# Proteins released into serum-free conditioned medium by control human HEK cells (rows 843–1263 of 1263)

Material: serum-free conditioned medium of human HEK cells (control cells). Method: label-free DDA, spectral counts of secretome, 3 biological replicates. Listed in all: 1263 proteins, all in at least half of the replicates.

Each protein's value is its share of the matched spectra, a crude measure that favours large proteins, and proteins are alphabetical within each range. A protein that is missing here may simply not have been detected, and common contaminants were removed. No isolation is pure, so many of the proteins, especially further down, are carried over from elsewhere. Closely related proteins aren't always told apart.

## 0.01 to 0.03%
Alanine--tRNA ligase, cytoplasmic (AARS1)
L-aminoadipate-semialdehyde dehydrogenase-phosphopantetheinyl transferase (AASDHPPT)
Aggrecan core protein (ACAN)
Apoptotic chromatin condensation inducer in the nucleus (ACIN1)
Cytoplasmic aconitate hydratase (ACO1)
Lysophosphatidic acid phosphatase type 6 (ACP6)
Actin-related protein 2 (ACTR2)
Disintegrin and metalloproteinase domain-containing protein 22 (ADAM22)
Adenosine kinase (ADK)
Activator of 90 kDa heat shock protein ATPase homolog 1 (AHSA1)
Aminoacyl tRNA synthase complex-interacting multifunctional protein 2 (AIMP2)
Delta-1-pyrroline-5-carboxylate synthase (ALDH18A1)
Retinal dehydrogenase 2 (ALDH1A2/ALDH1A1/ALDH2/…)
AMP deaminase 2 (AMPD2)
Angiopoietin-related protein 3 (ANGPTL3)
AP-1 complex subunit beta-1 (AP1B1)
AP-1 complex subunit gamma-1 (AP1G1)
AP-1 complex subunit mu-1 (AP1M1/AP1M2)
AP-2 complex subunit mu (AP2M1)
Rho GTPase-activating protein 1 (ARHGAP1)
Actin-related protein 2/3 complex subunit 1B (ARPC1B)
Actin-related protein 2/3 complex subunit 3 (ARPC3)
Actin-related protein 2/3 complex subunit 4 (ARPC4)
Arrestin domain-containing protein 1 (ARRDC1)
Ecto-ADP-ribosyltransferase 4 (ART4)
Argininosuccinate synthase (ASS1)
Cyclic AMP-dependent transcription factor ATF-6 beta (ATF6B)
Renin receptor (ATP6AP2)
V-type proton ATPase subunit E 1 (ATP6V1E1)
V-type proton ATPase subunit G 1 (ATP6V1G1/ATP6V1G2)
Ataxin-10 (ATXN10)
Beta-2-microglobulin (B2M)
Bargin (BARGIN/PDXP)
Tyrosine-protein kinase BAZ1B (BAZ1B)
Basal cell adhesion molecule (BCAM)
Branched-chain-amino-acid aminotransferase, cytosolic (BCAT1)
BRCA2 and CDKN1A-interacting protein (BCCIP)
Betaine--homocysteine S-methyltransferase 1 (BHMT/BHMT2)
Brother of CDO (BOC)
Lys-63-specific deubiquitinase BRCC36 (BRCC3)
BRO1 domain-containing protein BROX (BROX)
Basigin (BSG)
Transcription factor BTF3 (BTF3)
eIF5-mimic protein 1 (BZW2)
Carbonic anhydrase-related protein 11 (CA11)
Calcium/calmodulin-dependent protein kinase type II subunit delta (CAMK2D)
Calpain-2 catalytic subunit (CAPN2)
Calpain small subunit 1 (CAPNS1/CAPNS2)
Peripheral plasma membrane protein CASK (CASK)
Cell cycle and apoptosis regulator protein 2 (CCAR2)
CCN family member 1 (CCN1)
Complement decay-accelerating factor (CD55)
CD59 glycoprotein (CD59)
CD81 antigen (CD81)
CD9 antigen (CD9)
Cadherin-13 (CDH13)
Cadherin-20 (CDH20)
Cadherin-5 (CDH5)
Cadherin-6 (CDH6/CDH9/CDH10)
Cadherin-7 (CDH7)
Cyclin-dependent kinase inhibitor 2A (CDKN2A/CDKN2B)
Cadherin EGF LAG seven-pass G-type receptor 1 (CELSR1)
Centrosomal protein of 164 kDa (CEP164)
Mitochondrial intermembrane space import and assembly protein 40 (CHCHD4)
Chromodomain-helicase-DNA-binding protein 3 (CHD3/CHD4/CHD5)
Charged multivesicular body protein 4b (CHMP4B)
Cysteine and histidine-rich domain-containing protein 1 (CHORDC1)
Carbohydrate sulfotransferase 11 (CHST11)
Carbohydrate sulfotransferase 12 (CHST12)
C-type lectin domain family 11 member A (CLEC11A)
Chloride intracellular channel protein 2 (CLIC2/PIP/CLIC6/…)
Methylosome subunit pICln (CLNS1A)
Collagen alpha-1(XVIII) chain (COL18A1)
Collagen alpha-1(XXI) chain (COL21A1)
Collagen alpha-3(VI) chain (COL6A3)
Coatomer subunit beta (COPB1)
Coatomer subunit gamma-2 (COPG2/COPG1)
COP9 signalosome complex subunit 5 (COPS5)
COP9 signalosome complex subunit 7b (COPS7B)
Copine-3 (CPNE3)
Carboxypeptidase Q (CPQ)
Cleavage and polyadenylation specificity factor subunit 1 (CPSF1)
Complement receptor type 2 (CR2)
Cysteine-rich secretory protein LCCL domain-containing 1 (CRISPLD1)
Cartilage-associated protein (CRTAP)
Citrate synthase, mitochondrial (CS)
Chondroitin sulfate proteoglycan 4 (CSPG4)
Cystatin-B (CSTB)
Cleavage stimulation factor subunit 1 (CSTF1)
Cleavage stimulation factor subunit 3 (CSTF3)
Di-N-acetylchitobiase (CTBS)
Catenin beta-1 (CTNNB1)
Lysosomal protective protein (CTSA)
Cullin-3 (CUL3)
Copper homeostasis protein cutC homolog (CUTC)
Aspartate--tRNA ligase, cytoplasmic (DARS1)
Discoidin, CUB and LCCL domain-containing protein 2 (DCBLD2)
m7GpppX diphosphatase (DCPS)
Dynactin subunit 2 (DCTN2)
DCN1-like protein 1 (DCUN1D1)
DNA damage-binding protein 2 (DDB2)
Probable ATP-dependent RNA helicase DDX17 (DDX17)
Density-regulated protein (DENR)
Protein diaphanous homolog 1 (DIAPH1)
Disco-interacting protein 2 homolog A (DIP2A/DIP2B/DIP2C)
Exosome complex exonuclease RRP44 (DIS3)
H/ACA ribonucleoprotein complex subunit DKC1 (DKC1)
Disks large homolog 4 (DLG4/DLG1/DLG2)
Protein delta homolog 2 (DLK2)
DnaJ homolog subfamily A member 1 (DNAJA1)
DnaJ homolog subfamily B member 11 (DNAJB11)
DnaJ homolog subfamily C member 10 (DNAJC10)
DnaJ homolog subfamily C member 8 (DNAJC8)
DnaJ homolog subfamily C member 9 (DNAJC9)
DNA (cytosine-5)-methyltransferase 1 (DNMT1)
Aspartyl aminopeptidase (DNPEP)
Dihydropyrimidinase (DPYS)
Dihydropyrimidinase-related protein 3 (DPYSL3)
Protein Dr1 (DR1)
Developmentally-regulated GTP-binding protein 1 (DRG1)
Desmocollin-2 (DSC2)
D-aminoacyl-tRNA deacylase 1 (DTD1)
Delta(3,5)-Delta(2,4)-dienoyl-CoA isomerase, mitochondrial (ECH1)
Ectodysplasin-A (EDA)
Elongation factor 1-alpha 2 (EEF1A2)
Translation initiation factor eIF2B subunit alpha (EIF2B1)
Eukaryotic translation initiation factor 3 subunit C-like protein (EIF3CL/EIF3C)
Eukaryotic translation initiation factor 3 subunit D (EIF3D)
Eukaryotic translation initiation factor 4E type 1B (EIF4E1B/EIF4E)
Elongin-B (ELOB)
Elongin-C (ELOC)
EMILIN-2 (EMILIN2)
Echinoderm microtubule-associated protein-like 1 (EML1/EML2/EML5/…)
Ectonucleotide pyrophosphatase/phosphodiesterase family member 1 (ENPP1)
Mammalian ependymin-related protein 1 (EPDR1)
Ephrin type-A receptor 2 (EPHA2/EPHB2)
Ephrin type-A receptor 5 (EPHA5)
Ephrin type-B receptor 4 (EPHB4)
Exosome complex component RRP42 (EXOSC7)
Exostosin-like 3 (EXTL3)
Coagulation factor X (F10)
Coagulation factor XIII A chain (F13A1)
Coagulation factor IX (F9)
Glycosaminoglycan xylosylkinase (FAM20B)
Prolyl endopeptidase FAP (FAP)
Fibroblast growth factor receptor 1 (FGFR1)
Four and a half LIM domains protein 1 (FHL1)
Fidgetin-like protein 1 (FIGNL1/VPS4A)
Peptidyl-prolyl cis-trans isomerase FKBP14 (FKBP14)
Ribitol 5-phosphate transferase FKRP (FKRP)
Vascular endothelial growth factor receptor 3 (FLT4)
Ras GTPase-activating protein-binding protein 2 (G3BP2)
Glucose-6-phosphate 1-dehydrogenase (G6PD)
Galanin peptides (GAL)
Polypeptide N-acetylgalactosaminyltransferase 1 (GALNT1)
Polypeptide N-acetylgalactosaminyltransferase 12 (GALNT12)
Polypeptide N-acetylgalactosaminyltransferase 4 (GALNT4)
Glutamine amidotransferase-like class 1 domain-containing protein 3, mitochondrial (GATD3)
Glutamate--cysteine ligase catalytic subunit (GCLC)
DNA replication complex GINS protein PSF2 (GINS2)
DNA replication complex GINS protein PSF3 (GINS3)
DNA replication complex GINS protein SLD5 (GINS4)
D-glucuronyl C5-epimerase (GLCE)
Glomulin (GLMN)
Guanine nucleotide-binding protein G(I)/G(S)/G(T) subunit beta-3 (GNB3/GNB1)
Glucosamine-6-phosphate deaminase 2 (GNPDA2)
Golgi integral membrane protein 4 (GOLIM4)
Glypican-4 (GPC4)
G-rich sequence factor 1 (GRSF1)
Glutamate-rich WD repeat-containing protein 1 (GRWD1)
Eukaryotic peptide chain release factor GTP-binding subunit ERF3A (GSPT1)
Hydroxyacyl-coenzyme A dehydrogenase, mitochondrial (HADH)
5'-deoxynucleotidase HDDC2 (HDDC2)
Heme-binding protein 2 (HEBP2)
Protein HEXIM1 (HEXIM1/HEXIM2)
Heterogeneous nuclear ribonucleoprotein C-like 2 (HNRNPCL2/HNRNPCL3/HNRNPCL1/…)
Heterogeneous nuclear ribonucleoprotein F (HNRNPF)
Heterochromatin protein 1-binding protein 3 (HP1BP3)
4-hydroxyphenylpyruvate dioxygenase (HPD)
Heparan-sulfate 6-O-sulfotransferase 1 (HS6ST1)
Putative heat shock protein HSP 90-beta 4 (HSP90AB4P)
Hsp70-binding protein 1 (HSPBP1)
Insulin-degrading enzyme (IDE)
Insulin-like growth factor 2 (IGF2)
Insulin-like growth factor-binding protein complex acid labile subunit (IGFALS)
Interleukin-1 receptor accessory protein (IL1RAP)
Inosine-5'-monophosphate dehydrogenase 1 (IMPDH1)
Importin-4 (IPO4)
Immunity-related GTPase family Q protein (IRGQ)
IST1 homolog (IST1)
Junction plakoglobin (JUP)
Kinesin-like protein KIF23 (KIF23)
Kinesin heavy chain isoform 5C (KIF5C/KIF5B/KIF5A)
Importin subunit alpha-4 (KPNA3)
Importin subunit alpha-6 (KPNA5/KPNA6)
Lysosome-associated membrane glycoprotein 1 (LAMP1)
Leucine--tRNA ligase, cytoplasmic (LARS1)
Leucine-rich repeat and immunoglobulin-like domain-containing nogo receptor-interacting protein 1 (LINGO1)
Low-density lipoprotein receptor-related protein 8 (LRP8)
Leucine-rich repeat flightless-interacting protein 1 (LRRFIP1/LRRFIP2)
U6 snRNA-associated Sm-like protein LSm4 (LSM4)
U6 snRNA-associated Sm-like protein LSm5 (LSM5)
U6 snRNA-associated Sm-like protein LSm6 (LSM6)
U6 snRNA-associated Sm-like protein LSm8 (LSM8)
Lipolysis-stimulated lipoprotein receptor (LSR)
Latent-transforming growth factor beta-binding protein 4 (LTBP4)
Putative RNA-binding protein Luc7-like 1 (LUC7L)
Microtubule-actin cross-linking factor 1, isoforms 1/2/3/4/5 (MACF1)
Core histone macro-H2A.2 (MACROH2A2)
Alpha-mannosidase 2x (MAN2A2)
Glycoprotein endo-alpha-1,2-mannosidase (MANEA)
Microtubule-associated protein 4 (MAP4)
DNA replication licensing factor MCM2 (MCM2)
DNA replication licensing factor MCM3 (MCM3)
DNA replication licensing factor MCM4 (MCM4)
Mini-chromosome maintenance complex-binding protein (MCMBP)
Malignant T-cell-amplified sequence 1 (MCTS1)
Tyrosine-protein kinase Mer (MERTK)
LRP chaperone MESD (MESD)
Methionine aminopeptidase 2 (METAP2)
Alpha-1,3-mannosyl-glycoprotein 2-beta-N-acetylglucosaminyltransferase (MGAT1)
mRNA turnover protein 4 homolog (MRTO4)
S-methyl-5'-thioadenosine phosphorylase (MTAP)
Exosome RNA helicase MTR4 (MTREX)
c-Myc-binding protein (MYCBP)
MYG1 exonuclease (MYG1)
N-alpha-acetyltransferase 16, NatA auxiliary subunit (NAA16/NAA15)
N-alpha-acetyltransferase 20 (NAA20)
NEDD8-activating enzyme E1 regulatory subunit (NAE1)
Neurofilament medium polypeptide (NEFM)
Neudesin (NENF)
Neurofascin (NFASC)
Protein Niban 2 (NIBAN2)
Neuroligin-4, X-linked (NLGN4X/NLGN1/NLGN4Y/…)
Glycylpeptide N-tetradecanoyltransferase 2 (NMT2/NMT1)
Nucleolar and coiled-body phosphoprotein 1 (NOLC1)
Non-POU domain-containing octamer-binding protein (NONO)
Cytosolic purine 5'-nucleotidase (NT5C2)
Cleavage and polyadenylation specificity factor subunit 5 (NUDT21)
Nuclear mitotic apparatus protein 1 (NUMA1)
Nucleoporin Nup37 (NUP37)
Opioid growth factor receptor (OGFR)
Polyadenylate-binding protein 4 (PABPC4)
Platelet-activating factor acetylhydrolase IB subunit alpha2 (PAFAH1B2)
Platelet-activating factor acetylhydrolase IB subunit alpha1 (PAFAH1B3)
Protein PBDC1 (PBDC1)
Poly(rC)-binding protein 3 (PCBP3/PCBP1)
Programmed cell death protein 6 (PDCD6)
Prefoldin subunit 2 (PFDN2)
Profilin-1 (PFN1)
Placenta growth factor (PGF)
Phosphoacetylglucosamine mutase (PGM3)
Phosphatidylinositol transfer protein alpha isoform (PITPNA)
Pinin (PNN)
Protein O-glucosyltransferase 3 (POGLUT3)
DNA-directed RNA polymerase II subunit RPB3 (POLR2C)
Protein O-linked-mannose beta-1,2-N-acetylglucosaminyltransferase 1 (POMGNT1)
Protein O-mannose kinase (POMK)
Peptidyl-prolyl cis-trans isomerase E (PPIE)
Protein phosphatase 1F (PPM1F)
Protein phosphatase methylesterase 1 (PPME1)
Serine/threonine-protein phosphatase 2B catalytic subunit beta isoform (PPP3CB/PPP3CA)
Serine/threonine-protein phosphatase 4 regulatory subunit 3A (PPP4R3A)
Lysosomal thioesterase PPT2 (PPT2)
Ribose-phosphate pyrophosphokinase 2 (PRPS2/PRPS1L1/PRPS1)
Serine protease 23 (PRSS23)
PC4 and SFRS1-interacting protein (PSIP1)
26S proteasome regulatory subunit 7 (PSMC2)
26S proteasome regulatory subunit 6B (PSMC4)
26S proteasome non-ATPase regulatory subunit 1 (PSMD1)
26S proteasome non-ATPase regulatory subunit 11 (PSMD11)
26S proteasome non-ATPase regulatory subunit 13 (PSMD13)
26S proteasome non-ATPase regulatory subunit 7 (PSMD7)
Proteasome assembly chaperone 1 (PSMG1)
Phosphoserine phosphatase (PSPH)
N-acetyltaurine hydrolase (PTER)
Parathymosin (PTMS)
Pentraxin-related protein PTX3 (PTX3)
Pseudouridine-5'-phosphatase (PUDP)
Glutamine--tRNA ligase (QARS1)
Dihydropteridine reductase (QDPR)
Nicotinate-nucleotide pyrophosphorylase [carboxylating] (QPRT)
Ras-related protein Rab-11A (RAB11A/RAB11B)
Ras-related protein Rab-21 (RAB21)
Ras-related protein Rab-6A (RAB6A/RAB39A/RAB6B)
Rab-like protein 6 (RABL6)
Ran-binding protein 3 (RANBP3)
Retinoblastoma-binding protein 5 (RBBP5)
2-iminobutanoate/2-iminopropanoate deaminase (RIDA)
Telomere-associated protein RIF1 (RIF1)
Regulator of microtubule dynamics protein 3 (RMDN3)
Inactive tyrosine-protein kinase transmembrane receptor ROR1 (ROR1/ROR2)
Replication protein A 32 kDa subunit (RPA2)
Ribulose-phosphate 3-epimerase-like protein 1 (RPEL1/RPE)
Ribose-5-phosphate isomerase (RPIA)
Large ribosomal subunit protein uL5 (RPL11)
Large ribosomal subunit protein eL15 (RPL15)
Large ribosomal subunit protein uL22 (RPL17)
Large ribosomal subunit protein eL18 (RPL18)
Large ribosomal subunit protein eL19 (RPL19)
Large ribosomal subunit protein uL14 (RPL23)
Large ribosomal subunit protein uL3 (RPL3)
Large ribosomal subunit protein uL4 (RPL4)
Small ribosomal subunit protein uS9 (RPS16)
Small ribosomal subunit protein uS13 (RPS18)
Small ribosomal subunit protein eS25 (RPS25)
Small ribosomal subunit protein uS3 (RPS3)
Small ribosomal subunit protein eS1 (RPS3A)
Small ribosomal subunit protein uS7 (RPS5)
Small ribosomal subunit protein eS6 (RPS6)
Small ribosomal subunit protein eS8 (RPS8)
Reticulon-4 receptor-like 2 (RTN4RL2)
RuvB-like 2 (RUVBL2)
Ribitol-5-phosphate xylosyltransferase 1 (RXYLT1)
Protein S100-A1 (S100A1)
Protein S100-A11 (S100A11)
Scaffold attachment factor B2 (SAFB2/SAFB)
SAP domain-containing ribonucleoprotein (SARNP)
Secretogranin-3 (SCG3)
Selenocysteine lyase (SCLY)
Retinoid-inducible serine carboxypeptidase (SCPEP1)
Syndecan-1 (SDC1)
Syndecan-2 (SDC2)
Succinate dehydrogenase [ubiquinone] flavoprotein subunit, mitochondrial (SDHA)
Protein sidekick-1 (SDK1)
Protein sidekick-2 (SDK2)
Methanethiol oxidase (SELENBP1)
Selenoprotein F (SELENOF)
Semaphorin-3D (SEMA3D)
Semaphorin-6D (SEMA6D)
Splicing factor 3B subunit 5 (SF3B5)
Nucleotide exchange factor SIL1 (SIL1)
Monocarboxylate transporter 1 (SLC16A1)
Neutral amino acid transporter B(0) (SLC1A5)
SLIT and NTRK-like protein 3 (SLITRK3)
SWI/SNF-related matrix-associated actin-dependent regulator of chromatin subfamily A member 5 (SMARCA5/SMARCA1)
SWI/SNF complex subunit SMARCC1 (SMARCC1)
WD40 repeat-containing protein SMU1 (SMU1)
U1 small nuclear ribonucleoprotein 70 kDa (SNRNP70)
Small nuclear ribonucleoprotein Sm D1 (SNRPD1)
Small nuclear ribonucleoprotein F (SNRPF)
Putative small nuclear ribonucleoprotein G-like protein 15 (SNRPGP15/SNRPG)
Superoxide dismutase [Mn], mitochondrial (SOD2)
Sortilin-related receptor (SORL1)
Sortilin (SORT1)
SPARC-like protein 1 (SPARCL1)
Sushi repeat-containing protein SRPX (SRPX)
Single-stranded DNA-binding protein, mitochondrial (SSBP1)
CMP-N-acetylneuraminate-beta-galactosamide-alpha-2,3-sialyltransferase 1 (ST3GAL1/ST3GAL2)
Stanniocalcin-1 (STC1)
Stathmin (STMN1)
Striatin (STRN)
SUN domain-containing ossification factor (SUCO)
Extracellular sulfatase Sulf-2 (SULF2)
Heterogeneous nuclear ribonucleoprotein Q (SYNCRIP)
TAR DNA-binding protein 43 (TARDBP)
Tubulin-folding cofactor B (TBCB)
F-box-like/WD repeat-containing protein TBL1X (TBL1X/TBL1Y/TBL1XR1)
Transforming growth factor beta-1 proprotein (TGFB1)
Thyroid hormone receptor-associated protein 3 (THRAP3)
THUMP domain-containing protein 1 (THUMPD1)
Tyrosine-protein kinase receptor Tie-1 (TIE1)
Mitochondrial import inner membrane translocase subunit Tim9 (TIMM9)
TIP41-like protein (TIPRL)
Lamina-associated polypeptide 2, isoform alpha (TMPO)
Transportin-3 (TNPO3)
TOM1-like protein 1 (TOM1L1)
DNA topoisomerase 2-beta (TOP2B)
Torsin-1A-interacting protein 1 (TOR1AIP1)
TP53-binding protein 1 (TP53BP1)
Tumor protein D54 (TPD52L2)
Tripeptidyl-peptidase 2 (TPP2)
Tumor susceptibility gene 101 protein (TSG101)
Tetraspanin-14 (TSPAN14)
Tetraspanin-6 (TSPAN6)
Tubulin--tyrosine ligase-like protein 12 (TTLL12)
Protein tweety homolog 3 (TTYH3)
Tubulin alpha-3C chain (TUBA3C/TUBA3D/TUBA3E/…)
Tubulin alpha-4A chain (TUBA4A)
Twinfilin-2 (TWF2)
Twisted gastrulation protein homolog 1 (TWSG1)
Thioredoxin domain-containing protein 16 (TXNDC16)
Thioredoxin-like protein 1 (TXNL1)
Tyrosine-protein kinase receptor TYRO3 (TYRO3)
NEDD8-activating enzyme E1 catalytic subunit (UBA3)
Ubiquitin-conjugating enzyme E2 N (UBE2N)
Putative E3 ubiquitin-protein ligase UBR7 (UBR7)
UL16-binding protein 3 (ULBP3/ULBP1)
Ubiquitin carboxyl-terminal hydrolase 7 (USP7)
Ubiquitin carboxyl-terminal hydrolase 9Y (USP9Y/USP9X)
Synaptic vesicle membrane protein VAT-1 homolog (VAT1)
Vascular cell adhesion protein 1 (VCAM1)
Vacuolar protein sorting-associated protein 26A (VPS26A)
WD repeat-containing protein 26 (WDR26)
WD repeat-containing protein 5 (WDR5/WDR5B)
Xaa-Pro aminopeptidase 1 (XPNPEP1)
Exportin-T (XPOT)

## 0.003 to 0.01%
Actin-like protein 6B (ACTL6B/ACTL6A)
Disintegrin and metalloproteinase domain-containing protein 23 (ADAM23)
Beta-1,4-galactosyltransferase 3 (B4GALT3)
Calpain-1 catalytic subunit (CAPN1)
CCHC-type zinc finger nucleic acid binding protein (CNBP)
Procollagen galactosyltransferase 1 (COLGALT1)
Cathepsin F (CTSF)
Discoidin, CUB and LCCL domain-containing protein 1 (DCBLD1)
Deoxyuridine 5'-triphosphate nucleotidohydrolase, mitochondrial (DUT)
Haloacid dehalogenase-like hydrolase domain-containing protein 2 (HDHD2)
Intercellular adhesion molecule 5 (ICAM5)
Leucine-rich repeat LGI family member 2 (LGI2)
Notch homolog 2 N-terminal-like protein R (NOTCH2NLR/NOTCH2NLB/NOTCH2NLC/…)
Nuclear receptor-binding protein (NRBP1)
NXPE family member 3 (NXPE3)
Polyadenylate-binding protein-interacting protein 1 (PAIP1)
Serine/threonine-protein phosphatase PP1-beta catalytic subunit (PPP1CB)
26S proteasome regulatory subunit 8 (PSMC5)
Ribonucleoprotein PTB-binding 1 (RAVER1)
Regulation of nuclear pre-mRNA domain-containing protein 1A (RPRD1A)
Small nuclear ribonucleoprotein Sm D2 (SNRPD2)
Serine/threonine-protein kinase 25 (STK25/STK26/STK24)
Spermatid perinuclear RNA-binding protein (STRBP)
Striatin-3 (STRN3/STRN4)